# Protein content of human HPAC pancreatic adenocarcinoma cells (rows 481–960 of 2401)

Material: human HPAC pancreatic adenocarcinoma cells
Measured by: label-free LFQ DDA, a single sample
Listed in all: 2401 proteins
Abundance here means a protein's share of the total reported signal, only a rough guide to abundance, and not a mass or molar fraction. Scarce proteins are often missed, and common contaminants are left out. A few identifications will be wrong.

| symbol | protein name | share (ppm) |
| --- | --- | --- |
| NPC2 | NPC intracellular cholesterol transporter 2 | 320 |
| CEACAM5 | Cell adhesion molecule CEACAM5 | 320 |
| GPRC5A | Retinoic acid-induced protein 3 | 320 |
| MCM3 | DNA replication licensing factor MCM3 | 320 |
| MCM7 | DNA replication licensing factor MCM7 | 320 |
| CTPS1 | CTP synthase 1 | 310 |
| ANXA4 | Annexin A4 | 310 |
| TWF2 | Twinfilin-2 | 310 |
| PSMC5 | 26S proteasome regulatory subunit 8 | 310 |
| LMO7 | LIM domain only protein 7 | 310 |
| SSRP1 | FACT complex subunit SSRP1 | 310 |
| RUVBL2 | RuvB-like 2 | 310 |
| RPL35 | Large ribosomal subunit protein uL29 | 310 |
| ALPP | Alkaline phosphatase, placental type | 310 |
| PGM1 | Phosphoglucomutase-1 | 310 |
| RBBP4 | Histone-binding protein RBBP4 | 310 |
| SNRPB/SNRPN | Small nuclear ribonucleoprotein-associated proteins B and B' | 310 |
| ECH1 | Delta(3,5)-Delta(2,4)-dienoyl-CoA isomerase, mitochondrial | 310 |
| RRBP1 | Ribosome-binding protein 1 | 310 |
| FBL | rRNA 2'-O-methyltransferase fibrillarin | 310 |
| CAPG | Macrophage-capping protein | 310 |
| ACAA2 | 3-ketoacyl-CoA thiolase, mitochondrial | 310 |
| ERH | Enhancer of rudimentary homolog | 300 |
| COPB2 | Coatomer subunit beta' | 300 |
| AP1B1 | AP-1 complex subunit beta-1 | 300 |
| ATP2A2 | Sarcoplasmic/endoplasmic reticulum calcium ATPase 2 | 300 |
| RPL18A | Large ribosomal subunit protein eL20 | 300 |
| RPN2 | Dolichyl-diphosphooligosaccharide--protein glycosyltransferase subunit 2 | 300 |
| KTN1 | Kinectin | 300 |
| RPL22 | Large ribosomal subunit protein eL22 | 300 |
| MUC1 | Mucin-1 | 300 |
| SRI | Sorcin | 300 |
| GTF2I | General transcription factor II-I | 300 |
| CMPK1 | UMP-CMP kinase | 300 |
| DSG2 | Desmoglein-2 | 300 |
| EIF3E | Eukaryotic translation initiation factor 3 subunit E | 300 |
| DYNLL1 | Dynein light chain 1, cytoplasmic | 300 |
| RPS26/RPS26P11 | Small ribosomal subunit protein eS26 | 300 |
| IPO7 | Importin-7 | 300 |
| LAMC2 | Laminin subunit gamma-2 | 300 |
| RANGAP1 | Ran GTPase-activating protein 1 | 300 |
| RPL26L1 | Ribosomal protein uL24-like | 300 |
| CDC42 | Cell division control protein 42 homolog | 300 |
| RTCB | RNA-splicing ligase RtcB homolog | 300 |
| RPL13A/RPL13AP3 | Large ribosomal subunit protein uL13 | 300 |
| MTPN | Myotrophin | 300 |
| CPNE3 | Copine-3 | 300 |
| TNPO1 | Transportin-1 | 290 |
| AARS1 | Alanine--tRNA ligase, cytoplasmic | 290 |
| AK2 | Adenylate kinase 2, mitochondrial | 290 |
| ELOB | Elongin-B | 290 |
| TMPO | Lamina-associated polypeptide 2, isoform alpha | 290 |
| TPT1 | Translationally-controlled tumor protein | 290 |
| SF3B3 | Splicing factor 3B subunit 3 | 290 |
| KPNA2 | Importin subunit alpha-1 | 290 |
| RPS28 | Small ribosomal subunit protein eS28 | 290 |
| PRPF19 | Pre-mRNA-processing factor 19 | 290 |
| SLIRP | SRA stem-loop-interacting RNA-binding protein, mitochondrial | 290 |
| SUB1 | Activated RNA polymerase II transcriptional coactivator p15 | 290 |
| PSMC4 | 26S proteasome regulatory subunit 6B | 290 |
| COPB1 | Coatomer subunit beta | 290 |
| ARCN1 | Coatomer subunit delta | 290 |
| RCC1 | Regulator of chromosome condensation | 290 |
| SH3BGRL3 | SH3 domain-binding glutamic acid-rich-like protein 3 | 290 |
| ARPC3 | Actin-related protein 2/3 complex subunit 3 | 290 |
| SRSF7 | Serine/arginine-rich splicing factor 7 | 290 |
| NUTF2 | Nuclear transport factor 2 | 290 |
| RPS5 | Small ribosomal subunit protein uS7 | 280 |
| U2AF2 | Splicing factor U2AF 65 kDa subunit | 280 |
| MTAP | S-methyl-5'-thioadenosine phosphorylase | 280 |
| TPD52L2 | Tumor protein D54 | 280 |
| EPHA2 | Ephrin type-A receptor 2 | 280 |
| PRPF8 | Pre-mRNA-processing-splicing factor 8 | 280 |
| EHD1 | EH domain-containing protein 1 | 280 |
| H1-2 | Histone H1.2 | 280 |
| LMNB2 | Lamin-B2 | 280 |
| RPL36AL/RPL36A | Ribosomal protein eL42-like | 280 |
| CSRP1 | Cysteine and glycine-rich protein 1 | 280 |
| DIAPH1 | Protein diaphanous homolog 1 | 280 |
| PSMA4 | Proteasome subunit alpha type-4 | 280 |
| EFTUD2 | 116 kDa U5 small nuclear ribonucleoprotein component | 280 |
| ARPC5 | Actin-related protein 2/3 complex subunit 5 | 280 |
| RCN1 | Reticulocalbin-1 | 280 |
| CNDP2 | Cytosolic non-specific dipeptidase | 280 |
| TPR | Nucleoprotein TPR | 280 |
| EIF2S2 | Eukaryotic translation initiation factor 2 subunit 2 | 280 |
| VPS35 | Vacuolar protein sorting-associated protein 35 | 270 |
| CBX3 | Chromobox protein homolog 3 | 270 |
| BSG | Basigin | 270 |
| CRIP1 | Cysteine-rich protein 1 | 270 |
| LAP3 | Cytosol aminopeptidase | 270 |
| PSMA3 | Proteasome subunit alpha type-3 | 270 |
| DSTN | Destrin | 270 |
| PDXK | Pyridoxal kinase | 270 |
| LRRC59 | Leucine-rich repeat-containing protein 59 | 270 |
| FEN1 | Flap endonuclease 1 | 270 |
| COPG1 | Coatomer subunit gamma-1 | 270 |
| DECR1 | 2,4-dienoyl-CoA reductase [(3E)-enoyl-CoA-producing], mitochondrial | 270 |
| ACSL3 | Fatty acid CoA ligase Acsl3 | 270 |
| CAVIN1 | Caveolae-associated protein 1 | 270 |
| AIMP1 | Aminoacyl tRNA synthase complex-interacting multifunctional protein 1 | 270 |
| MISP | Mitotic interactor and substrate of PLK1 | 270 |
| SNRNP70 | U1 small nuclear ribonucleoprotein 70 kDa | 270 |
| ITGAV | Integrin alpha-V | 260 |
| UBE2V1 | Ubiquitin-conjugating enzyme E2 variant 1 | 260 |
| HSD17B4 | Peroxisomal multifunctional enzyme type 2 | 260 |
| RAB1A | Ras-related protein Rab-1A | 260 |
| NIBAN2 | Protein Niban 2 | 260 |
| CORO1B | Coronin-1B | 260 |
| SRSF3 | Serine/arginine-rich splicing factor 3 | 260 |
| USP5 | Ubiquitin carboxyl-terminal hydrolase 5 | 260 |
| BLVRB | Flavin reductase (NADPH) | 260 |
| MACF1 | Microtubule-actin cross-linking factor 1, isoforms 1/2/3/4/5 | 260 |
| ETFB | Electron transfer flavoprotein subunit beta | 260 |
| SQOR | Sulfide:quinone oxidoreductase, mitochondrial | 260 |
| RALY | RNA-binding protein Raly | 260 |
| RAB11B/RAB11A | Ras-related protein Rab-11B | 260 |
| VARS1 | Valine--tRNA ligase | 260 |
| UQCRC2 | Cytochrome b-c1 complex subunit 2, mitochondrial | 260 |
| LRRFIP1 | Leucine-rich repeat flightless-interacting protein 1 | 250 |
| ECHS1 | Enoyl-CoA hydratase, mitochondrial | 250 |
| MCM6 | DNA replication licensing factor MCM6 | 250 |
| TRAP1 | Heat shock protein 75 kDa, mitochondrial | 250 |
| CDH1 | Cadherin-1 | 250 |
| CSDE1 | Cold shock domain-containing protein E1 | 250 |
| F3 | Tissue factor | 250 |
| RPS15 | Small ribosomal subunit protein uS19 | 250 |
| UGDH | UDP-glucose 6-dehydrogenase | 250 |
| CLIC4 | Chloride intracellular channel protein 4 | 250 |
| MAPRE1 | Microtubule-associated protein RP/EB family member 1 | 250 |
| SERPINB1 | Leukocyte elastase inhibitor | 250 |
| PSMD4 | 26S proteasome non-ATPase regulatory subunit 4 | 250 |
| GMPS | GMP synthase [glutamine-hydrolyzing] | 250 |
| UBA6 | Ubiquitin-like modifier-activating enzyme 6 | 250 |
| HNRNPUL2 | Heterogeneous nuclear ribonucleoprotein U-like protein 2 | 250 |
| SRSF6 | Serine/arginine-rich splicing factor 6 | 250 |
| NANS | N-acetylneuraminate-9-phosphate synthase | 250 |
| LARS1 | Leucine--tRNA ligase, cytoplasmic | 250 |
| TMOD3 | Tropomodulin-3 | 250 |
| SF3A1 | Splicing factor 3A subunit 1 | 250 |
| S100A16 | Protein S100-A16 | 240 |
| ETFA | Electron transfer flavoprotein subunit alpha, mitochondrial | 240 |
| GLRX3 | Glutaredoxin-3 | 240 |
| SLC3A2 | Amino acid transporter heavy chain SLC3A2 | 240 |
| EIF5 | Eukaryotic translation initiation factor 5 | 240 |
| UPF1 | Regulator of nonsense transcripts 1 | 240 |
| RPS10/RPS10P5 | Small ribosomal subunit protein eS10 | 240 |
| RPL14 | Large ribosomal subunit protein eL14 | 240 |
| FGFBP1 | Fibroblast growth factor-binding protein 1 | 240 |
| FAU | Ubiquitin-like FUBI-ribosomal protein eS30 fusion protein | 240 |
| CD9 | CD9 antigen | 240 |
| NARS1 | Asparagine--tRNA ligase, cytoplasmic | 240 |
| DDX6 | Probable ATP-dependent RNA helicase DDX6 | 230 |
| RNPEP | Aminopeptidase B | 230 |
| SNRNP200 | U5 small nuclear ribonucleoprotein 200 kDa helicase | 230 |
| MCM5 | DNA replication licensing factor MCM5 | 230 |
| DNAJA1 | DnaJ homolog subfamily A member 1 | 230 |
| BTF3 | Transcription factor BTF3 | 230 |
| ALYREF | THO complex subunit 4 | 230 |
| EIF5B | Eukaryotic translation initiation factor 5B | 230 |
| EIF3L | Eukaryotic translation initiation factor 3 subunit L | 230 |
| DYNC1I2 | Cytoplasmic dynein 1 intermediate chain 2 | 230 |
| RPL19 | Large ribosomal subunit protein eL19 | 230 |
| APEH | Acylamino-acid-releasing enzyme | 230 |
| RAB14 | Ras-related protein Rab-14 | 230 |
| BANF1 | Barrier-to-autointegration factor | 230 |
| MARS1 | Methionine--tRNA ligase, cytoplasmic | 230 |
| CAPRIN1 | Caprin-1 | 230 |
| ERP29 | Endoplasmic reticulum resident protein 29 | 230 |
| ANP32B | Acidic leucine-rich nuclear phosphoprotein 32 family member B | 230 |
| PPP2CA | Serine/threonine-protein phosphatase 2A catalytic subunit alpha isoform | 230 |
| DTYMK | Thymidylate kinase | 230 |
| TPM1 | Tropomyosin alpha-1 chain | 220 |
| B2M | Beta-2-microglobulin | 220 |
| THRAP3 | Thyroid hormone receptor-associated protein 3 | 220 |
| GSTK1 | Glutathione S-transferase kappa 1 | 220 |
| CTSB | Cathepsin B | 220 |
| SMC3 | Structural maintenance of chromosomes protein 3 | 220 |
| ABCE1 | ATP-binding cassette sub-family E member 1 | 220 |
| SRSF2 | Serine/arginine-rich splicing factor 2 | 220 |
| DDX21 | Nucleolar RNA helicase 2 | 220 |
| MAP2K1 | Dual specificity mitogen-activated protein kinase kinase 1 | 220 |
| AP2A1 | AP-2 complex subunit alpha-1 | 220 |
| CKAP4 | Cytoskeleton-associated protein 4 | 220 |
| CDC37 | Hsp90 co-chaperone Cdc37 | 220 |
| FDFT1 | Squalene synthase | 220 |
| EPS8L2 | Epidermal growth factor receptor kinase substrate 8-like protein 2 | 220 |
| PSMB2 | Proteasome subunit beta type-2 | 220 |
| PACSIN2 | Protein kinase C and casein kinase substrate in neurons protein 2 | 220 |
| IFIT3 | Interferon-induced protein with tetratricopeptide repeats 3 | 220 |
| GDA | Guanine deaminase | 220 |
| EIF2A | Eukaryotic translation initiation factor 2A | 220 |
| PAFAH1B3 | Platelet-activating factor acetylhydrolase IB subunit alpha1 | 210 |
| DEK | Protein DEK | 210 |
| RPS6 | Small ribosomal subunit protein eS6 | 210 |
| EGFR | Epidermal growth factor receptor | 210 |
| AKAP12 | A-kinase anchor protein 12 | 210 |
| HNRNPDL | Heterogeneous nuclear ribonucleoprotein D-like | 210 |
| ADK | Adenosine kinase | 210 |
| DDT/DDTL | D-dopachrome decarboxylase | 210 |
| LAMP1 | Lysosome-associated membrane glycoprotein 1 | 210 |
| RTN4 | Reticulon-4 | 210 |
| SNU13 | NHP2-like protein 1 | 210 |
| ANXA7 | Annexin A7 | 210 |
| TRIM25 | E3 ubiquitin/ISG15 ligase TRIM25 | 210 |
| LIMA1 | LIM domain and actin-binding protein 1 | 210 |
| YBX3 | Y-box-binding protein 3 | 210 |
| TUBB3 | Tubulin beta-3 chain | 210 |
| VAT1 | Synaptic vesicle membrane protein VAT-1 homolog | 210 |
| ATP5PO | ATP synthase peripheral stalk subunit OSCP, mitochondrial | 210 |
| PSMD13 | 26S proteasome non-ATPase regulatory subunit 13 | 210 |
| SCP2 | Sterol carrier protein 2 | 210 |
| CAV1 | Caveolin-1 | 210 |
| IL18 | Interleukin-18 | 210 |
| DCTN2 | Dynactin subunit 2 | 210 |
| TTN | Titin | 210 |
| PSMD6 | 26S proteasome non-ATPase regulatory subunit 6 | 210 |
| ACAT1 | Acetyl-CoA acetyltransferase, mitochondrial | 200 |
| ITGA6 | Integrin alpha-6 | 200 |
| RPS24 | Small ribosomal subunit protein eS24 | 200 |
| DAZAP1 | DAZ-associated protein 1 | 200 |
| MANF | Mesencephalic astrocyte-derived neurotrophic factor | 200 |
| PSMD3 | 26S proteasome non-ATPase regulatory subunit 3 | 200 |
| EIF3D | Eukaryotic translation initiation factor 3 subunit D | 200 |
| SPATS2L | SPATS2-like protein | 200 |
| ATAD3A | ATPase family AAA domain-containing protein 3A | 200 |
| PSMD12 | 26S proteasome non-ATPase regulatory subunit 12 | 200 |
| COX4I1 | Cytochrome c oxidase subunit 4 isoform 1, mitochondrial | 200 |
| SUMO2 | Small ubiquitin-related modifier 2 | 200 |
| NT5E | 5'-nucleotidase | 200 |
| MAT2A | S-adenosylmethionine synthase isoform type-2 | 200 |
| DDOST | Dolichyl-diphosphooligosaccharide--protein glycosyltransferase 48 kDa subunit | 200 |
| TXNL1 | Thioredoxin-like protein 1 | 200 |
| FARSB | Phenylalanine--tRNA ligase beta subunit | 200 |
| C1QBP | Complement component 1 Q subcomponent-binding protein, mitochondrial | 200 |
| KPNA4 | Importin subunit alpha-3 | 200 |
| IDH2 | Isocitrate dehydrogenase [NADP], mitochondrial | 200 |
| RAB6A | Ras-related protein Rab-6A | 200 |
| RAB2A/RAB2B | Ras-related protein Rab-2A | 200 |
| EIF4A3 | Eukaryotic initiation factor 4A-III | 200 |
| MYO6 | Unconventional myosin-VI | 190 |
| PUF60 | Poly(U)-binding-splicing factor PUF60 | 190 |
| ACTR1A | Alpha-centractin | 190 |
| FUBP3 | Far upstream element-binding protein 3 | 190 |
| LASP1 | LIM and SH3 domain protein 1 | 190 |
| SNRPD1 | Small nuclear ribonucleoprotein Sm D1 | 190 |
| CYB5R3 | NADH-cytochrome b5 reductase 3 | 190 |
| ADSS2 | Adenylosuccinate synthetase isozyme 2 | 190 |
| TCEA1 | Transcription elongation factor A protein 1 | 190 |
| PSMB4 | Proteasome subunit beta type-4 | 190 |
| PPM1G | Protein phosphatase 1G | 190 |
| AP2B1 | AP-2 complex subunit beta | 190 |
| SLC25A24 | Mitochondrial adenyl nucleotide antiporter SLC25A24 | 190 |
| RBM3 | RNA-binding protein 3 | 190 |
| GSR | Glutathione reductase, mitochondrial | 190 |
| GGCT | Gamma-glutamylcyclotransferase | 190 |
| BCAP31 | B-cell receptor-associated protein 31 | 190 |
| FAM3C | Protein FAM3C | 190 |
| EIF4G2 | Eukaryotic translation initiation factor 4 gamma 2 | 190 |
| TUBA4A | Tubulin alpha-4A chain | 190 |
| SERPINB2 | Plasminogen activator inhibitor 2 | 180 |
| SQSTM1 | Sequestosome-1 | 180 |
| SPINT1 | Kunitz-type protease inhibitor 1 | 180 |
| RAB5C | Ras-related protein Rab-5C | 180 |
| AGRN | Agrin | 180 |
| MX1 | Interferon-induced GTP-binding protein Mx1 | 180 |
| BZW1 | eIF5-mimic protein 2 | 180 |
| UBA2 | SUMO-activating enzyme subunit 2 | 180 |
| SORD | Sorbitol dehydrogenase | 180 |
| CORO1C | Coronin-1C | 180 |
| CDV3 | Protein CDV3 homolog | 180 |
| SNRPF | Small nuclear ribonucleoprotein F | 180 |
| DLST | Dihydrolipoyllysine-residue succinyltransferase component of 2-oxoglutarate dehydrogenase complex, mitochondrial | 180 |
| MYO1C | Unconventional myosin-Ic | 180 |
| U2AF1 | Splicing factor U2AF 35 kDa subunit | 180 |
| EIF4B | Eukaryotic translation initiation factor 4B | 180 |
| RBM14 | RNA-binding protein 14 | 180 |
| SARNP | SAP domain-containing ribonucleoprotein | 180 |
| LAMB3 | Laminin subunit beta-3 | 180 |
| SPINT2 | Kunitz-type protease inhibitor 2 | 180 |
| TXNRD1 | Thioredoxin reductase 1, cytoplasmic | 180 |
| SRP14 | Signal recognition particle 14 kDa protein | 180 |
| NUDT21 | Cleavage and polyadenylation specificity factor subunit 5 | 180 |
| GSPT1 | Eukaryotic peptide chain release factor GTP-binding subunit ERF3A | 180 |
| NUCB1 | Nucleobindin-1 | 170 |
| TTLL12 | Tubulin--tyrosine ligase-like protein 12 | 170 |
| NHERF1 | Na(+)/H(+) exchange regulatory cofactor NHE-RF1 | 170 |
| EWSR1 | RNA-binding protein EWS | 170 |
| ETF1 | Eukaryotic peptide chain release factor subunit 1 | 170 |
| ELOC | Elongin-C | 170 |
| ELAVL1 | ELAV-like protein 1 | 170 |
| VDAC3 | Non-selective voltage-gated ion channel VDAC3 | 170 |
| USO1 | General vesicular transport factor p115 | 170 |
| SNRPD3 | Small nuclear ribonucleoprotein Sm D3 | 170 |
| PDCD5 | Programmed cell death protein 5 | 170 |
| NEDD8 | Ubiquitin-like protein NEDD8 | 170 |
| GSS | Glutathione synthetase | 170 |
| UGP2 | UTP--glucose-1-phosphate uridylyltransferase | 170 |
| PRPS1 | Ribose-phosphate pyrophosphokinase 1 | 170 |
| RAP1B/RAP1BL | Ras-related protein Rap-1b | 170 |
| ACO1 | Cytoplasmic aconitate hydratase | 170 |
| UBQLN1 | Ubiquilin-1 | 170 |
| RPL29 | Large ribosomal subunit protein eL29 | 170 |
| MAPK1 | Mitogen-activated protein kinase 1 | 170 |
| NQO1 | NAD(P)H dehydrogenase [quinone] 1 | 170 |
| RPL37A | Large ribosomal subunit protein eL43 | 170 |
| PDCD6 | Programmed cell death protein 6 | 170 |
| PTGR1 | Prostaglandin reductase 1 | 170 |
| PKP2 | Plakophilin-2 | 170 |
| SCRN1 | Secernin-1 | 170 |
| COX5B | Cytochrome c oxidase subunit 5B, mitochondrial | 170 |
| HNRNPH3 | Heterogeneous nuclear ribonucleoprotein H3 | 170 |
| DUT | Deoxyuridine 5'-triphosphate nucleotidohydrolase, mitochondrial | 170 |
| PSPC1 | Paraspeckle component 1 | 170 |
| LYPLA1 | Acyl-protein thioesterase 1 | 170 |
| APMAP | Adipocyte plasma membrane-associated protein | 170 |
| JPT2 | Jupiter microtubule associated homolog 2 | 170 |
| ATXN10 | Ataxin-10 | 160 |
| RPS29 | Small ribosomal subunit protein uS14 | 160 |
| SMC4 | Structural maintenance of chromosomes protein 4 | 160 |
| PPL | Periplakin | 160 |
| NSFL1C | NSFL1 cofactor p47 | 160 |
| BRIX1 | Ribosome biogenesis protein BRX1 homolog | 160 |
| IGF2BP3 | Insulin-like growth factor 2 mRNA-binding protein 3 | 160 |
| INPP4B | Inositol polyphosphate 4-phosphatase type II | 160 |
| IDI1 | Isopentenyl-diphosphate Delta-isomerase 1 | 160 |
| PSMB7 | Proteasome subunit beta type-7 | 160 |
| PODXL | Podocalyxin | 160 |
| SF1 | Splicing factor 1 | 160 |
| RPS23 | Small ribosomal subunit protein uS12 | 160 |
| HSD17B10 | 3-hydroxyacyl-CoA dehydrogenase type-2 | 160 |
| TNKS1BP1 | 182 kDa tankyrase-1-binding protein | 160 |
| SMC2 | Structural maintenance of chromosomes protein 2 | 160 |
| SLC12A2 | Solute carrier family 12 member 2 | 160 |
| GNB2 | Guanine nucleotide-binding protein G(I)/G(S)/G(T) subunit beta-2 | 160 |
| HUWE1 | E3 ubiquitin-protein ligase HUWE1 | 160 |
| CNBP | CCHC-type zinc finger nucleic acid binding protein | 160 |
| TARDBP | TAR DNA-binding protein 43 | 160 |
| DCTN1 | Dynactin subunit 1 | 160 |
| CAB39 | Calcium-binding protein 39 | 160 |
| EIF3M | Eukaryotic translation initiation factor 3 subunit M | 160 |
| CYC1 | Cytochrome c1, heme protein, mitochondrial | 160 |
| ROCK2 | Rho-associated protein kinase 2 | 150 |
| UGGT1 | UDP-glucose:glycoprotein glucosyltransferase 1 | 150 |
| PSMD7 | 26S proteasome non-ATPase regulatory subunit 7 | 150 |
| PRMT5 | Protein arginine N-methyltransferase 5 | 150 |
| LUC7L2 | Putative RNA-binding protein Luc7-like 2 | 150 |
| CNPY2 | Protein canopy homolog 2 | 150 |
| TFG | Protein TFG | 150 |
| NOP58 | Nucleolar protein 58 | 150 |
| NUP50 | Nuclear pore complex protein Nup50 | 150 |
| NCEH1 | Neutral cholesterol ester hydrolase 1 | 150 |
| GRHPR | Glyoxylate reductase/hydroxypyruvate reductase | 150 |
| ERP44 | Endoplasmic reticulum resident protein 44 | 150 |
| EVPL | Envoplakin | 150 |
| INF2 | Inverted formin-2 | 150 |
| EIF3F | Eukaryotic translation initiation factor 3 subunit F | 150 |
| ADSL | Adenylosuccinate lyase | 150 |
| LAD1 | Ladinin-1 | 150 |
| SAE1 | SUMO-activating enzyme subunit 1 | 150 |
| LAMA3 | Laminin subunit alpha-3 | 150 |
| TMED10 | Transmembrane emp24 domain-containing protein 10 | 150 |
| SAFB | Scaffold attachment factor B1 | 150 |
| AKR1A1 | Aldo-keto reductase family 1 member A1 | 150 |
| UBR4 | E3 ubiquitin-protein ligase UBR4 | 150 |
| FH | Fumarate hydratase, mitochondrial | 150 |
| VASP | Vasodilator-stimulated phosphoprotein | 150 |
| SUGT1 | Protein SGT1 homolog | 150 |
| SFXN1 | Sideroflexin-1 | 150 |
| EIF3G | Eukaryotic translation initiation factor 3 subunit G | 150 |
| BID | BH3-interacting domain death agonist | 150 |
| OGDH | 2-oxoglutarate dehydrogenase complex component E1 | 150 |
| LMAN2 | Vesicular integral-membrane protein VIP36 | 150 |
| EIF3K | Eukaryotic translation initiation factor 3 subunit K | 150 |
| HARS1 | Histidine--tRNA ligase, cytoplasmic | 150 |
| LONP1 | Lon protease homolog, mitochondrial | 150 |
| TMED9 | Transmembrane emp24 domain-containing protein 9 | 150 |
| SRRT | Serrate RNA effector molecule homolog | 150 |
| CD44 | CD44 antigen | 150 |
| RPL39P5/RPL39 | Putative ribosomal protein eL39-like 5 | 140 |
| SERPINB6 | Serpin B6 | 140 |
| BUB3 | Mitotic checkpoint protein BUB3 | 140 |
| DBN1 | Drebrin | 140 |
| PDHB | Pyruvate dehydrogenase E1 component subunit beta, mitochondrial | 140 |
| FAM120A | Constitutive coactivator of PPAR-gamma-like protein 1 | 140 |
| NLRP2 | NACHT, LRR and PYD domains-containing protein 2 | 140 |
| PSMB5 | Proteasome subunit beta type-5 | 140 |
| MRPL12 |  | 140 |
| PPA2 | Inorganic pyrophosphatase 2, mitochondrial | 140 |
| UBE2K | Ubiquitin-conjugating enzyme E2 K | 140 |
| ACIN1 | Apoptotic chromatin condensation inducer in the nucleus | 140 |
| GLG1 | Golgi apparatus protein 1 | 140 |
| NAP1L4 | Nucleosome assembly protein 1-like 4 | 140 |
| NUDT5 | ADP-sugar pyrophosphatase | 140 |
| CCAR2 | Cell cycle and apoptosis regulator protein 2 | 140 |
| ARPC4 | Actin-related protein 2/3 complex subunit 4 | 140 |
| RANBP2 | E3 SUMO-protein ligase RanBP2 | 140 |
| PSMB6 | Proteasome subunit beta type-6 | 140 |
| CETN2 | Centrin-2 | 140 |
| TXNDC12 | Thioredoxin domain-containing protein 12 | 140 |
| AGPS | Alkyldihydroxyacetonephosphate synthase, peroxisomal | 140 |
| SRRM2 | Serine/arginine repetitive matrix protein 2 | 140 |
| SPAG9 | C-Jun-amino-terminal kinase-interacting protein 4 | 140 |
| ACAA1 | 3-ketoacyl-CoA thiolase, peroxisomal | 140 |
| SDCBP | Syntenin-1 | 140 |
| RSL1D1 | Ribosomal L1 domain-containing protein 1 | 140 |
| UBE2I | SUMO-conjugating enzyme UBC9 | 130 |
| ANP32E | Acidic leucine-rich nuclear phosphoprotein 32 family member E | 130 |
| PITPNB | Phosphatidylinositol transfer protein beta isoform | 130 |
| SKP1 | S-phase kinase-associated protein 1 | 130 |
| ALDH3A2 | Aldehyde dehydrogenase family 3 member A2 | 130 |
| PPP1R12A | Protein phosphatase 1 regulatory subunit 12A | 130 |
| ABHD11 | sn-1-specific diacylglycerol lipase ABHD11 | 130 |
| RBM25 | RNA-binding protein 25 | 130 |
| PAFAH1B2 | Platelet-activating factor acetylhydrolase IB subunit alpha2 | 130 |
| PITRM1 | Presequence protease, mitochondrial | 130 |
| GRPEL1 | GrpE protein homolog 1, mitochondrial | 130 |
| NUP93 | Nuclear pore complex protein Nup93 | 130 |
| SUMO1 | Small ubiquitin-related modifier 1 | 130 |
| PXN | Paxillin | 130 |
| ATP5F1C | ATP synthase F(1) complex subunit gamma, mitochondrial | 130 |
| RAB10 | Ras-related protein Rab-10 | 130 |
| METAP1 | Methionine aminopeptidase 1 | 130 |
| SLK | STE20-like serine/threonine-protein kinase | 130 |
| ESYT2 | Extended synaptotagmin-2 | 130 |
| EHD4 | EH domain-containing protein 4 | 130 |
| RPL35A | Large ribosomal subunit protein eL33 | 130 |
| BOLA2 | BolA-like protein 2 | 130 |
| HPRT1 | Hypoxanthine-guanine phosphoribosyltransferase | 130 |
| CHMP4B | Charged multivesicular body protein 4b | 130 |
| ACOT7 | Cytosolic acyl coenzyme A thioester hydrolase | 130 |
| GDI1 | Rab GDP dissociation inhibitor alpha | 130 |
| ZC3HAV1 | Zinc finger CCCH-type antiviral protein 1 | 130 |
| LAMB1 | Laminin subunit beta-1 | 130 |
| IARS2 | Isoleucine--tRNA ligase, mitochondrial | 130 |
| EFHD2 | EF-hand domain-containing protein D2 | 130 |
| NOP56 | Nucleolar protein 56 | 130 |
| ATP6V1A | V-type proton ATPase catalytic subunit A | 130 |
| TSN | Translin | 120 |
| SDHB | Succinate dehydrogenase [ubiquinone] iron-sulfur subunit, mitochondrial | 120 |
| CHORDC1 | Cysteine and histidine-rich domain-containing protein 1 | 120 |
| SF3A3 | Splicing factor 3A subunit 3 | 120 |
| ALDH9A1 | 4-trimethylaminobutyraldehyde dehydrogenase | 120 |
| PSMD5 | 26S proteasome non-ATPase regulatory subunit 5 | 120 |
| ATL3 | Atlastin-3 | 120 |
| ALDH18A1 | Delta-1-pyrroline-5-carboxylate synthase | 120 |
| NOLC1 | Nucleolar and coiled-body phosphoprotein 1 | 120 |
| TPP2 | Tripeptidyl-peptidase 2 | 120 |
| BCLAF1 | Bcl-2-associated transcription factor 1 | 120 |
| XPO7 | Exportin-7 | 120 |
| REXO2 | Oligoribonuclease, mitochondrial | 120 |
| UQCRH | Cytochrome b-c1 complex subunit 6, mitochondrial | 120 |
| HADH | Hydroxyacyl-coenzyme A dehydrogenase, mitochondrial | 120 |
| PDHA1 | Pyruvate dehydrogenase E1 component subunit alpha, somatic form, mitochondrial | 120 |
| TRIP6 | Thyroid receptor-interacting protein 6 | 120 |
| HK1 | Hexokinase-1 | 120 |
| FBLN1 | Fibulin-1 | 120 |
| RAB1B | Ras-related protein Rab-1B | 120 |
| UBAP2L | Ubiquitin-associated protein 2-like | 120 |
| DPP3 | Dipeptidyl peptidase 3 | 120 |
| STOML2 | Stomatin-like protein 2, mitochondrial | 120 |
| ERAP1 | Endoplasmic reticulum aminopeptidase 1 | 120 |
| NFKB2 | Nuclear factor NF-kappa-B p100 subunit | 120 |
| CYFIP1 | Cytoplasmic FMR1-interacting protein 1 | 120 |
| GALNT2 | Polypeptide N-acetylgalactosaminyltransferase 2 | 120 |
| TOMM70 | Mitochondrial import receptor subunit TOM70 | 120 |
| LSR | Lipolysis-stimulated lipoprotein receptor | 120 |
| STAT3 | Signal transducer and activator of transcription 3 | 120 |
| ECPAS | Proteasome adapter and scaffold protein ECM29 | 120 |
| PPIF | Peptidyl-prolyl cis-trans isomerase F, mitochondrial | 120 |
| CSNK2A1/CSNK2A3 | Casein kinase II subunit alpha | 120 |
| NMES1 | Normal mucosa of esophagus-specific gene 1 protein | 120 |
| FXR1 | RNA-binding protein FXR1 | 120 |
| DDX46 | Probable ATP-dependent RNA helicase DDX46 | 120 |
| SORBS2 | Sorbin and SH3 domain-containing protein 2 | 120 |
| NCAPD2 | Condensin complex subunit 1 | 120 |
| TWF1 | Twinfilin-1 | 120 |
| CHCHD3 | MICOS complex subunit MIC19 | 120 |
| NAA15 | N-alpha-acetyltransferase 15, NatA auxiliary subunit | 120 |
| GNPNAT1 | Glucosamine 6-phosphate N-acetyltransferase | 120 |